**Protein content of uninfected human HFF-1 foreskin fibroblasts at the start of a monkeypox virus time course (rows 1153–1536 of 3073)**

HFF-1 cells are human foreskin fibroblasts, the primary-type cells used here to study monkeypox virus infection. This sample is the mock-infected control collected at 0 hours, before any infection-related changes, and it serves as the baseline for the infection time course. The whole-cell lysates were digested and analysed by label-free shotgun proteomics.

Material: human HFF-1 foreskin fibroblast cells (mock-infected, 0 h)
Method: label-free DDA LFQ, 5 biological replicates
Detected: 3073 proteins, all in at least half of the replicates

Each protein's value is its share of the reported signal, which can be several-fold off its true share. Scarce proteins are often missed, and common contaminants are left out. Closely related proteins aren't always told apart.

1153. DnaJ homolog subfamily C member 11 (DNAJC11) | 85 ppm
1154. Nuclear pore glycoprotein p62 (NUP62) | 85 ppm
1155. Serpin B8 (SERPINB8) | 85 ppm
1156. Clathrin light chain B (CLTB) | 85 ppm
1157. Endoribonuclease LACTB2 (LACTB2) | 85 ppm
1158. Ubiquitin-like modifier-activating enzyme 5 (UBA5) | 85 ppm, found in 4 of 5
1159. Ragulator complex protein LAMTOR3 (LAMTOR3) | 84 ppm
1160. Lon protease homolog, mitochondrial (LONP1) | 84 ppm
1161. V-type proton ATPase subunit d 1 (ATP6V0D1) | 84 ppm
1162. Importin subunit alpha-7 (KPNA6) | 84 ppm
1163. EH domain-containing protein 4 (EHD4) | 84 ppm
1164. Rap1 GTPase-GDP dissociation stimulator 1 (RAP1GDS1) | 84 ppm
1165. Acylamino-acid-releasing enzyme (APEH) | 84 ppm
1166. Regulator of chromosome condensation (RCC1) | 84 ppm
1167. Signal peptidase complex catalytic subunit SEC11A (SEC11A) | 83 ppm
1168. 182 kDa tankyrase-1-binding protein (TNKS1BP1) | 83 ppm
1169. Putative peptidyl-tRNA hydrolase PTRHD1 (PTRHD1) | 83 ppm
1170. Fatty acid-binding protein, heart (FABP3) | 83 ppm
1171. Prenylcysteine oxidase 1 (PCYOX1) | 83 ppm
1172. Glutathione S-transferase 3, mitochondrial (MGST3) | 83 ppm
1173. 26S proteasome non-ATPase regulatory subunit 12 (PSMD12) | 82 ppm
1174. Sorting nexin-1 (SNX1) | 82 ppm
1175. STE20-like serine/threonine-protein kinase (SLK) | 82 ppm
1176. Plexin-B2 (PLXNB2) | 82 ppm
1177. Arginyl-tRNA--protein transferase 1 (ATE1) | 82 ppm
1178. Argininosuccinate synthase (ASS1) | 82 ppm
1179. Eukaryotic initiation factor 4A-II (EIF4A2) | 82 ppm
1180. DNA replication licensing factor MCM7 (MCM7) | 82 ppm
1181. Electron transfer flavoprotein subunit beta (ETFB) | 82 ppm
1182. Beta-centractin (ACTR1B) | 82 ppm
1183. Glutaredoxin-3 (GLRX3) | 81 ppm
1184. Serine/threonine-protein phosphatase 2B catalytic subunit beta isoform (PPP3CB) | 81 ppm, found in 4 of 5
1185. Profilin-2 (PFN2) | 81 ppm
1186. Glyoxalase domain-containing protein 4 (GLOD4) | 81 ppm
1187. Ubiquitin/ISG15-conjugating enzyme E2 L6 (UBE2L6) | 81 ppm
1188. Polypeptide N-acetylgalactosaminyltransferase 2 (GALNT2) | 81 ppm
1189. Osteoclast-stimulating factor 1 (OSTF1) | 81 ppm
1190. Microtubule-actin cross-linking factor 1, isoforms 1/2/3/4/5 (MACF1) | 81 ppm
1191. TATA-binding protein-associated factor 2N (TAF15) | 80 ppm
1192. NADH dehydrogenase [ubiquinone] flavoprotein 1, mitochondrial (NDUFV1) | 80 ppm
1193. Transcriptional coactivator YAP1 (YAP1) | 80 ppm
1194. Serine/threonine-protein kinase Nek7 (NEK7) | 80 ppm
1195. DNA topoisomerase 1 (TOP1) | 80 ppm
1196. Reticulocalbin-2 (RCN2) | 80 ppm
1197. COP9 signalosome complex subunit 1 (GPS1) | 80 ppm
1198. YTH domain-containing family protein 3 (YTHDF3) | 80 ppm
1199. Scaffold attachment factor B1 (SAFB) | 79 ppm
1200. Vacuolar protein sorting-associated protein 4B (VPS4B) | 79 ppm
1201. CXXC motif containing zinc binding protein (CZIB) | 79 ppm
1202. Enhancer of mRNA-decapping protein 4 (EDC4) | 79 ppm
1203. Phosphoribosylformylglycinamidine synthase (PFAS) | 79 ppm
1204. ATP-dependent RNA helicase DDX19A (DDX19A) | 79 ppm, found in 4 of 5
1205. ATPase GET3 (GET3) | 79 ppm
1206. Nuclear pore complex protein Nup153 (NUP153) | 79 ppm
1207. E3 ubiquitin-protein ligase HUWE1 (HUWE1) | 79 ppm
1208. Nucleolysin TIAR (TIAL1) | 79 ppm
1209. NADP-dependent malic enzyme (ME1) | 79 ppm
1210. Thioredoxin-like protein 1 (TXNL1) | 79 ppm
1211. Protein-lysine 6-oxidase (LOX) | 78 ppm
1212. Mannose-1-phosphate guanylyltransferase catalytic subunit beta (GMPPB) | 78 ppm
1213. Chondroitin sulfate proteoglycan 4 (CSPG4) | 78 ppm
1214. Isovaleryl-CoA dehydrogenase, mitochondrial (IVD) | 78 ppm
1215. Sorting nexin-2 (SNX2) | 78 ppm
1216. Voltage-gated monoatomic cation channel TMEM109 (TMEM109) | 78 ppm, found in 4 of 5
1217. ATP synthase peripheral stalk subunit d, mitochondrial (ATP5PD) | 78 ppm
1218. Melanoma-associated antigen D2 (MAGED2) | 78 ppm
1219. Metalloproteinase inhibitor 1 (TIMP1) | 78 ppm
1220. Heterogeneous nuclear ribonucleoprotein L-like (HNRNPLL) | 78 ppm
1221. Platelet-activating factor acetylhydrolase IB subunit beta (PAFAH1B1) | 78 ppm
1222. Glutathione S-transferase Mu 2 (GSTM2) | 78 ppm
1223. Signal recognition particle subunit SRP54 (SRP54) | 78 ppm
1224. Heme oxygenase 1 (HMOX1) | 78 ppm
1225. Protein arginine N-methyltransferase 1 (PRMT1) | 77 ppm
1226. Splicing factor 3A subunit 3 (SF3A3) | 77 ppm
1227. AMP deaminase 2 (AMPD2) | 77 ppm
1228. Cell division cycle 5-like protein (CDC5L) | 77 ppm
1229. ER membrane protein complex subunit 5 (MMGT1) | 77 ppm
1230. Phosphopentomutase (PGM2) | 77 ppm
1231. CD109 antigen (CD109) | 77 ppm
1232. U6 snRNA-associated Sm-like protein LSm8 (LSM8) | 77 ppm
1233. Succinate--CoA ligase [ADP-forming] subunit beta, mitochondrial (SUCLA2) | 77 ppm
1234. Glia maturation factor beta (GMFB) | 77 ppm
1235. Pre-mRNA-processing-splicing factor 8 (PRPF8) | 76 ppm
1236. Arfaptin-1 (ARFIP1) | 76 ppm
1237. Translocation protein SEC62 (SEC62) | 76 ppm
1238. Serine/threonine-protein kinase OSR1 (OXSR1) | 76 ppm
1239. Huntingtin-interacting protein 1 (HIP1) | 76 ppm
1240. Protein SGT1 homolog (SUGT1) | 76 ppm
1241. Elongation factor G, mitochondrial (GFM1) | 76 ppm, found in 4 of 5
1242. ATPase family AAA domain-containing protein 3A (ATAD3A) | 76 ppm
1243. Adenylosuccinate lyase (ADSL) | 76 ppm
1244. Phostensin (PPP1R18) | 76 ppm
1245. Ras-related protein Ral-A (RALA) | 76 ppm
1246. FHF complex subunit HOOK interacting protein 2A (FHIP2A) | 76 ppm
1247. Inorganic pyrophosphatase 2, mitochondrial (PPA2) | 76 ppm
1248. Ceramide synthase 2 (CERS2) | 75 ppm
1249. THO complex subunit 4 (ALYREF) | 75 ppm
1250. Coatomer subunit zeta-1 (COPZ1) | 75 ppm, found in 4 of 5
1251. Apoptosis-associated speck-like protein containing a CARD (PYCARD) | 75 ppm
1252. Golgi resident protein GCP60 (ACBD3) | 75 ppm
1253. Coiled-coil domain-containing protein 6 (CCDC6) | 75 ppm, found in 4 of 5
1254. Pre-mRNA-processing factor 6 (PRPF6) | 75 ppm
1255. Sorting nexin-18 (SNX18) | 75 ppm
1256. Far upstream element-binding protein 3 (FUBP3) | 75 ppm
1257. Protein phosphatase 1 regulatory subunit 7 (PPP1R7) | 75 ppm
1258. Importin-4 (IPO4) | 75 ppm
1259. Guanine nucleotide-binding protein G(s) subunit alpha isoforms short (GNAS) | 75 ppm
1260. Glutathione S-transferase kappa 1 (GSTK1) | 75 ppm
1261. Casein kinase II subunit beta (CSNK2B) | 75 ppm
1262. Pyruvate dehydrogenase E1 component subunit alpha, somatic form, mitochondrial (PDHA1) | 75 ppm
1263. S-phase kinase-associated protein 1 (SKP1) | 75 ppm
1264. Ras-related protein Ral-B (RALB) | 74 ppm
1265. Overexpressed in colon carcinoma 1 protein (OCC1) | 74 ppm
1266. Helicase MOV-10 (MOV10) | 74 ppm
1267. Stomatin-like protein 2, mitochondrial (STOML2) | 74 ppm
1268. Serine/arginine repetitive matrix protein 2 (SRRM2) | 74 ppm
1269. TIP41-like protein (TIPRL) | 74 ppm
1270. ATP-dependent DNA helicase Q1 (RECQL) | 74 ppm
1271. Dolichyl-diphosphooligosaccharide--protein glycosyltransferase subunit DAD1 (DAD1) | 74 ppm, found in 3 of 5
1272. Ubiquitin-conjugating enzyme E2 K (UBE2K) | 74 ppm
1273. E3 ubiquitin-protein ligase UBR4 (UBR4) | 74 ppm
1274. Phosphoglucomutase-1 (PGM1) | 74 ppm
1275. Ubiquitin-fold modifier 1 (UFM1) | 74 ppm
1276. Acireductone dioxygenase (ADI1) | 73 ppm
1277. Programmed cell death protein 10 (PDCD10) | 73 ppm
1278. Ragulator complex protein LAMTOR1 (LAMTOR1) | 73 ppm
1279. Flotillin-2 (FLOT2) | 73 ppm
1280. Signal recognition particle receptor subunit beta (SRPRB) | 73 ppm
1281. Ragulator complex protein LAMTOR5 (LAMTOR5) | 73 ppm
1282. Collagen alpha-1(III) chain (COL3A1) | 73 ppm
1283. Large ribosomal subunit protein uL13 (RPL13A) | 73 ppm
1284. Small nuclear ribonucleoprotein E (SNRPE) | 73 ppm
1285. Ras-related protein Rab-21 (RAB21) | 73 ppm
1286. PDZ domain-containing protein GIPC1 (GIPC1) | 73 ppm
1287. Gamma-aminobutyric acid receptor-associated protein-like 1 (GABARAPL1/GABARAP) | 73 ppm
1288. eIF5-mimic protein 1 (BZW2) | 73 ppm
1289. Protein DEK (DEK) | 73 ppm
1290. Heterogeneous nuclear ribonucleoprotein H2 (HNRNPH2) | 73 ppm
1291. Acid ceramidase (ASAH1) | 73 ppm
1292. UBX domain-containing protein 7 (UBXN7) | 73 ppm, found in 3 of 5
1293. Mannose-1-phosphate guanylyltransferase regulatory subunit alpha (GMPPA) | 72 ppm
1294. Insulin-like growth factor 2 mRNA-binding protein 1 (IGF2BP1) | 72 ppm
1295. Leukocyte elastase inhibitor (SERPINB1) | 72 ppm
1296. 3-hydroxyacyl-CoA dehydrogenase type-2 (HSD17B10) | 72 ppm
1297. E3 ubiquitin/ISG15 ligase TRIM25 (TRIM25) | 72 ppm
1298. Costars family protein ABRACL (ABRACL) | 72 ppm
1299. Protein transport protein Sec23B (SEC23B) | 72 ppm
1300. Cytosolic purine 5'-nucleotidase (NT5C2) | 72 ppm
1301. DnaJ homolog subfamily A member 2 (DNAJA2) | 72 ppm
1302. FERM domain-containing protein 6 (FRMD6) | 72 ppm
1303. Heat shock protein beta-7 (HSPB7) | 72 ppm
1304. Protein phosphatase 1F (PPM1F) | 72 ppm
1305. Follistatin-related protein 1 (FSTL1) | 72 ppm
1306. Adenylyl cyclase-associated protein 2 (CAP2) | 72 ppm
1307. ADP-ribosylation factor-like protein 1 (ARL1) | 72 ppm
1308. Matrix remodeling-associated protein 8 (MXRA8) | 72 ppm
1309. BOS complex subunit NOMO2 (NOMO2/NOMO3) | 72 ppm
1310. Methylosome protein WDR77 (WDR77) | 72 ppm
1311. NAD(P) transhydrogenase, mitochondrial (NNT) | 72 ppm
1312. Regulator of nonsense transcripts 1 (UPF1) | 72 ppm
1313. Plasma membrane calcium-transporting ATPase 1 (ATP2B1) | 72 ppm
1314. Ribosomal protein uL24-like (RPL26L1) | 71 ppm, found in 3 of 5
1315. CAAX prenyl protease 1 homolog (ZMPSTE24) | 71 ppm
1316. Dual specificity mitogen-activated protein kinase kinase 1 (MAP2K1) | 71 ppm
1317. Synaptosomal-associated protein 23 (SNAP23) | 71 ppm
1318. cAMP-dependent protein kinase type II-alpha regulatory subunit (PRKAR2A) | 71 ppm
1319. Casein kinase II subunit alpha' (CSNK2A2) | 71 ppm
1320. AP-3 complex subunit delta-1 (AP3D1) | 71 ppm
1321. BOS complex subunit NCLN (NCLN) | 71 ppm
1322. RanBP-type and C3HC4-type zinc finger-containing protein 1 (RBCK1) | 71 ppm
1323. Serine/threonine-protein phosphatase 2A activator (PTPA) | 71 ppm
1324. Guanine nucleotide-binding protein-like 3 (GNL3) | 71 ppm
1325. Serine/threonine-protein kinase MRCK beta (CDC42BPB) | 71 ppm
1326. Hippocalcin-like protein 1 (HPCAL1) | 71 ppm
1327. Gamma-enolase (ENO2) | 71 ppm
1328. Ras-related protein R-Ras (RRAS) | 71 ppm
1329. DNA replication licensing factor MCM3 (MCM3) | 71 ppm
1330. FACT complex subunit SPT16 (SUPT16H) | 71 ppm
1331. Protein LYRIC (MTDH) | 70 ppm
1332. Prefoldin subunit 1 (PFDN1) | 70 ppm
1333. S-methyl-5'-thioadenosine phosphorylase (MTAP) | 70 ppm
1334. NADH dehydrogenase [ubiquinone] 1 alpha subcomplex subunit 8 (NDUFA8) | 70 ppm
1335. Glutathione peroxidase 7 (GPX7) | 70 ppm
1336. Putative protein-lysine deacylase ABHD14B (ABHD14B) | 70 ppm
1337. U2 small nuclear ribonucleoprotein A' (SNRPA1) | 70 ppm
1338. FAS-associated factor 2 (FAF2) | 70 ppm
1339. Peptidyl-prolyl cis-trans isomerase-like 3 (PPIL3) | 70 ppm
1340. Carbonyl reductase [NADPH] 3 (CBR3) | 70 ppm
1341. NADH-cytochrome b5 reductase 2 (CYB5R2) | 70 ppm
1342. Double-stranded RNA-specific adenosine deaminase (ADAR) | 70 ppm
1343. Protein YIPF5 (YIPF5) | 70 ppm, found in 4 of 5
1344. U1 small nuclear ribonucleoprotein C (SNRPC) | 70 ppm, found in 4 of 5
1345. Rho-associated protein kinase 2 (ROCK2) | 70 ppm
1346. Low molecular weight phosphotyrosine protein phosphatase (ACP1) | 70 ppm
1347. Protein Hook homolog 3 (HOOK3) | 70 ppm
1348. Protein kinase C and casein kinase substrate in neurons protein 2 (PACSIN2) | 70 ppm
1349. Vacuolar protein sorting-associated protein VTA1 homolog (VTA1) | 70 ppm
1350. Inverted formin-2 (INF2) | 70 ppm
1351. Methionine aminopeptidase 1 (METAP1) | 70 ppm
1352. DNA (cytosine-5)-methyltransferase 1 (DNMT1) | 70 ppm
1353. Signal transducer and activator of transcription 3 (STAT3) | 70 ppm
1354. Rho guanine nucleotide exchange factor 2 (ARHGEF2) | 69 ppm
1355. Cleavage and polyadenylation specificity factor subunit 5 (NUDT21) | 69 ppm
1356. Peptidyl-prolyl cis-trans isomerase NIMA-interacting 1 (PIN1) | 69 ppm
1357. Serine/arginine-rich splicing factor 9 (SRSF9) | 69 ppm
1358. Mitochondrial carrier homolog 2 (MTCH2) | 69 ppm
1359. PDZ and LIM domain protein 2 (PDLIM2) | 69 ppm
1360. Cytochrome b-c1 complex subunit Rieske, mitochondrial (UQCRFS1/UQCRFS1P1) | 69 ppm
1361. Ankyrin repeat and LEM domain-containing protein 2 (ANKLE2) | 69 ppm, found in 4 of 5
1362. Ribosome production factor 2 homolog (RPF2) | 69 ppm
1363. Activity-dependent neuroprotector homeobox protein (ADNP) | 69 ppm
1364. Dehydrogenase/reductase SDR family member 7 (DHRS7) | 69 ppm
1365. Nardilysin (NRDC) | 69 ppm
1366. Utrophin (UTRN) | 69 ppm
1367. Unconventional myosin-Va (MYO5A) | 69 ppm
1368. Nuclear cap-binding protein subunit 1 (NCBP1) | 69 ppm
1369. ADP-ribosylation factor-like protein 3 (ARL3) | 69 ppm
1370. Optineurin (OPTN) | 69 ppm
1371. V-type proton ATPase subunit G 1 (ATP6V1G1) | 69 ppm
1372. Mitochondrial 10-formyltetrahydrofolate dehydrogenase (ALDH1L2) | 69 ppm
1373. eIF5-mimic protein 2 (BZW1) | 69 ppm
1374. Dolichyl-diphosphooligosaccharide--protein glycosyltransferase subunit STT3B (STT3B) | 68 ppm
1375. GTP:AMP phosphotransferase AK3, mitochondrial (AK3) | 68 ppm
1376. CAP-Gly domain-containing linker protein 2 (CLIP2) | 68 ppm
1377. Methionine adenosyltransferase 2 subunit beta (MAT2B) | 68 ppm
1378. BolA-like protein 2 (BOLA2) | 68 ppm
1379. Glycylpeptide N-tetradecanoyltransferase 1 (NMT1) | 68 ppm
1380. Ubiquitin carboxyl-terminal hydrolase isozyme L3 (UCHL3) | 68 ppm
1381. RNA-binding protein FXR2 (FXR2) | 68 ppm
1382. Tensin-3 (TNS3) | 68 ppm
1383. cAMP-dependent protein kinase catalytic subunit alpha (PRKACA) | 68 ppm
1384. Fumarylacetoacetase (FAH) | 68 ppm
1385. GDP-fucose protein O-fucosyltransferase 1 (POFUT1) | 68 ppm
1386. Serine/threonine-protein phosphatase 2A 55 kDa regulatory subunit B alpha isoform (PPP2R2A) | 68 ppm
1387. Centrosomal protein of 170 kDa (CEP170) | 68 ppm
1388. E3 ubiquitin-protein ligase TRIP12 (TRIP12) | 68 ppm
1389. Tyrosine-protein phosphatase non-receptor type 1 (PTPN1) | 68 ppm
1390. Phosphatidylinositol transfer protein alpha isoform (PITPNA) | 68 ppm
1391. Hydroxyacyl-coenzyme A dehydrogenase, mitochondrial (HADH) | 68 ppm
1392. General transcription factor II-I (GTF2I) | 68 ppm
1393. 26S proteasome non-ATPase regulatory subunit 4 (PSMD4) | 68 ppm
1394. RNA cytosine C(5)-methyltransferase NSUN2 (NSUN2) | 68 ppm
1395. Tyrosine-protein phosphatase non-receptor type 12 (PTPN12) | 67 ppm
1396. Inactive tyrosine-protein kinase 7 (PTK7) | 67 ppm
1397. High mobility group protein HMGI-C (HMGA2) | 67 ppm
1398. NADH dehydrogenase [ubiquinone] 1 alpha subcomplex subunit 13 (NDUFA13) | 67 ppm
1399. Four and a half LIM domains protein 3 (FHL3) | 67 ppm
1400. Dynein light chain Tctex-type 3 (DYNLT3) | 67 ppm, found in 4 of 5
1401. COP9 signalosome complex subunit 6 (COPS6) | 67 ppm
1402. Erlin-2 (ERLIN2) | 67 ppm
1403. Sorcin (SRI) | 67 ppm
1404. NADH dehydrogenase [ubiquinone] iron-sulfur protein 5 (NDUFS5) | 67 ppm
1405. AP-1 complex subunit beta-1 (AP1B1) | 67 ppm
1406. ADP-ribosylation factor-like protein 6-interacting protein 1 (ARL6IP1) | 67 ppm
1407. Protein transport protein Sec16A (SEC16A) | 66 ppm
1408. Erlin-1 (ERLIN1) | 66 ppm
1409. Glutamate--cysteine ligase regulatory subunit (GCLM) | 66 ppm
1410. Mitogen-activated protein kinase kinase kinase kinase 4 (MAP4K4) | 66 ppm
1411. Myeloid-associated differentiation marker (MYADM) | 66 ppm, found in 4 of 5
1412. WASH complex subunit 2A (WASHC2A) | 66 ppm
1413. Aladin (AAAS) | 66 ppm, found in 4 of 5
1414. Eukaryotic translation initiation factor 2A (EIF2A) | 66 ppm
1415. Endophilin-A2 (SH3GL1) | 66 ppm
1416. ATP-dependent RNA helicase DDX42 (DDX42) | 66 ppm
1417. Probable ATP-dependent RNA helicase DDX46 (DDX46) | 66 ppm
1418. Ras-related protein Rab-8A (RAB8A) | 66 ppm
1419. 4-trimethylaminobutyraldehyde dehydrogenase (ALDH9A1) | 66 ppm
1420. Thioredoxin-related transmembrane protein 1 (TMX1) | 66 ppm
1421. Endoplasmic reticulum transmembrane helix translocase (ATP13A1) | 65 ppm
1422. Peptidyl-prolyl cis-trans isomerase FKBP7 (FKBP7) | 65 ppm
1423. Membrane-bound acylglycerophosphatidylinositol O-acyltransferase MBOAT7 (MBOAT7) | 65 ppm
1424. DNA replication licensing factor MCM4 (MCM4) | 65 ppm
1425. Protein transport protein Sec24C (SEC24C) | 65 ppm
1426. Mitogen-activated protein kinase 14 (MAPK14) | 65 ppm
1427. Aspartyl aminopeptidase (DNPEP) | 65 ppm
1428. Protein YIF1A (YIF1A) | 65 ppm
1429. Ras-related protein R-Ras2 (RRAS2) | 65 ppm, found in 4 of 5
1430. Importin subunit alpha-4 (KPNA3) | 65 ppm
1431. PEST proteolytic signal-containing nuclear protein (PCNP) | 64 ppm
1432. Rab GDP dissociation inhibitor alpha (GDI1) | 64 ppm
1433. Vasorin (VASN) | 64 ppm
1434. Cytochrome c oxidase subunit 5B, mitochondrial (COX5B) | 64 ppm
1435. 3-beta-hydroxysteroid-Delta(8),Delta(7)-isomerase (EBP) | 64 ppm
1436. Nuclear pore complex protein Nup98-Nup96 (NUP98) | 64 ppm
1437. Rho guanine nucleotide exchange factor 1 (ARHGEF1) | 64 ppm
1438. Unconventional myosin-VI (MYO6) | 64 ppm
1439. Disintegrin and metalloproteinase domain-containing protein 10 (ADAM10) | 64 ppm
1440. Methionine-R-sulfoxide reductase B3 (MSRB3) | 64 ppm
1441. Translocation protein SEC63 homolog (SEC63) | 64 ppm
1442. Insulin-like growth factor 2 mRNA-binding protein 2 (IGF2BP2) | 64 ppm
1443. Torsin-1A-interacting protein 1 (TOR1AIP1) | 64 ppm
1444. HLA class I histocompatibility antigen, B alpha chain (HLA-B) | 64 ppm
1445. Xaa-Pro aminopeptidase 1 (XPNPEP1) | 64 ppm
1446. Rab11 family-interacting protein 5 (RAB11FIP5) | 64 ppm
1447. Polycystin-2 (PKD2) | 64 ppm
1448. Dual specificity mitogen-activated protein kinase kinase 3 (MAP2K3) | 64 ppm
1449. V-type proton ATPase subunit F (ATP6V1F) | 64 ppm
1450. Nucleoprotein TPR (TPR) | 64 ppm
1451. Pyrroline-5-carboxylate reductase 1, mitochondrial (PYCR1) | 63 ppm
1452. Rho GTPase-activating protein 17 (ARHGAP17) | 63 ppm
1453. Nucleolar complex protein 2 homolog (NOC2L) | 63 ppm
1454. Protein NipSnap homolog 1 (NIPSNAP1) | 63 ppm
1455. Ubiquitin-like protein NEDD8 (NEDD8) | 63 ppm
1456. Actin-related protein 2/3 complex subunit 1A (ARPC1A) | 63 ppm
1457. Dynamin-binding protein (DNMBP) | 63 ppm
1458. Protein NDRG3 (NDRG3) | 63 ppm
1459. SH3 domain-containing kinase-binding protein 1 (SH3KBP1) | 63 ppm
1460. Sulfiredoxin-1 (SRXN1) | 63 ppm
1461. Protein disulfide-isomerase A5 (PDIA5) | 63 ppm
1462. Lysosomal alpha-glucosidase (GAA) | 63 ppm
1463. Programmed cell death protein 6 (PDCD6) | 62 ppm
1464. Poly(U)-binding-splicing factor PUF60 (PUF60) | 62 ppm
1465. Guanine nucleotide-binding protein G(q) subunit alpha (GNAQ) | 62 ppm
1466. [F-actin]-monooxygenase MICAL1 (MICAL1) | 62 ppm
1467. Rho-related GTP-binding protein RhoG (RHOG) | 62 ppm
1468. Calcineurin B homologous protein 1 (CHP1) | 62 ppm
1469. Tumor susceptibility gene 101 protein (TSG101) | 62 ppm
1470. Dual specificity protein phosphatase 3 (DUSP3) | 62 ppm
1471. Endophilin-B1 (SH3GLB1) | 62 ppm
1472. NudC domain-containing protein 1 (NUDCD1) | 62 ppm
1473. Thymidylate kinase (DTYMK) | 62 ppm
1474. Serine/threonine-protein phosphatase 6 regulatory subunit 3 (PPP6R3) | 62 ppm
1475. SPATS2-like protein (SPATS2L) | 62 ppm
1476. Transmembrane protein 214 (TMEM214) | 62 ppm
1477. Actin-like protein 6A (ACTL6A) | 62 ppm
1478. Interstitial collagenase (MMP1) | 62 ppm
1479. Collagen alpha-1(VII) chain (COL7A1) | 62 ppm
1480. Cell surface hyaluronidase CEMIP2 (CEMIP2) | 62 ppm
1481. Tripeptidyl-peptidase 2 (TPP2) | 62 ppm
1482. Vinexin (SORBS3) | 62 ppm
1483. SUMO-activating enzyme subunit 2 (UBA2) | 62 ppm
1484. Heme oxygenase 2 (HMOX2) | 62 ppm
1485. Neuropilin-1 (NRP1) | 61 ppm
1486. Guanine nucleotide-binding protein G(I)/G(S)/G(O) subunit gamma-5 (GNG5) | 61 ppm
1487. Adenylate kinase 2, mitochondrial (AK2) | 61 ppm
1488. Ras-related protein Rab-18 (RAB18) | 61 ppm
1489. Alpha-taxilin (TXLNA) | 61 ppm
1490. Golgi-resident adenosine 3',5'-bisphosphate 3'-phosphatase (BPNT2) | 61 ppm
1491. Protein CDV3 homolog (CDV3) | 61 ppm
1492. Cation-dependent mannose-6-phosphate receptor (M6PR) | 61 ppm
1493. Anoctamin-10 (ANO10) | 61 ppm
1494. Serine/threonine-protein phosphatase 2A 56 kDa regulatory subunit delta isoform (PPP2R5D) | 61 ppm
1495. Procathepsin L (CTSL) | 61 ppm
1496. Porphobilinogen deaminase (HMBS) | 60 ppm, found in 4 of 5
1497. Mitochondrial import receptor subunit TOM34 (TOMM34) | 60 ppm
1498. Eukaryotic translation initiation factor 3 subunit J (EIF3J) | 60 ppm
1499. NADH dehydrogenase [ubiquinone] iron-sulfur protein 2, mitochondrial (NDUFS2) | 60 ppm
1500. Alkyldihydroxyacetonephosphate synthase, peroxisomal (AGPS) | 60 ppm
1501. Cytospin-A (SPECC1L) | 60 ppm
1502. Dystonin (DST) | 60 ppm
1503. Fatty acid-binding protein 5 (FABP5) | 60 ppm
1504. Eukaryotic initiation factor 4A-III (EIF4A3) | 60 ppm
1505. Tight junction protein 2 (TJP2) | 60 ppm
1506. Apoptotic chromatin condensation inducer in the nucleus (ACIN1) | 60 ppm
1507. ADP-ribosylation factor GTPase-activating protein 3 (ARFGAP3) | 60 ppm
1508. Coiled-coil domain-containing protein 124 (CCDC124) | 59 ppm
1509. GDH/6PGL endoplasmic bifunctional protein (H6PD) | 59 ppm
1510. Flotillin-1 (FLOT1) | 59 ppm
1511. Choline-phosphate cytidylyltransferase A (PCYT1A) | 59 ppm
1512. Stromal cell-derived factor 2 (SDF2) | 59 ppm, found in 4 of 5
1513. MICOS complex subunit MIC19 (CHCHD3) | 59 ppm
1514. Cell cycle and apoptosis regulator protein 2 (CCAR2) | 59 ppm
1515. C-terminal-binding protein 1 (CTBP1) | 59 ppm
1516. Acyl-protein thioesterase 1 (LYPLA1) | 59 ppm
1517. Actin-related protein 10 (ACTR10) | 59 ppm
1518. Malectin (MLEC) | 59 ppm
1519. Ribosomal protein eL22-like (RPL22L1) | 59 ppm
1520. COP9 signalosome complex subunit 5 (COPS5) | 59 ppm
1521. Insulin-degrading enzyme (IDE) | 59 ppm
1522. UDP-N-acetylhexosamine pyrophosphorylase-like protein 1 (UAP1L1) | 59 ppm
1523. Epidermal growth factor receptor substrate 15 (EPS15) | 59 ppm, found in 4 of 5
1524. DNA-directed RNA polymerase II subunit RPB2 (POLR2B) | 58 ppm
1525. Chromodomain-helicase-DNA-binding protein 4 (CHD4) | 58 ppm
1526. Isoleucine--tRNA ligase, mitochondrial (IARS2) | 58 ppm
1527. Transmembrane protein 41B (TMEM41B) | 58 ppm, found in 4 of 5
1528. Golgin subfamily A member 2 (GOLGA2) | 58 ppm
1529. Nucleoredoxin (NXN) | 58 ppm
1530. Crk-like protein (CRKL) | 58 ppm
1531. Serine palmitoyltransferase 1 (SPTLC1) | 58 ppm
1532. Protein MEMO1 (MEMO1) | 58 ppm
1533. Vacuolar protein sorting-associated protein 11 homolog (VPS11) | 58 ppm
1534. Dipeptidyl peptidase 2 (DPP7) | 58 ppm
1535. Synaptobrevin homolog YKT6 (YKT6) | 58 ppm
1536. Eukaryotic translation initiation factor 5B (EIF5B) | 58 ppm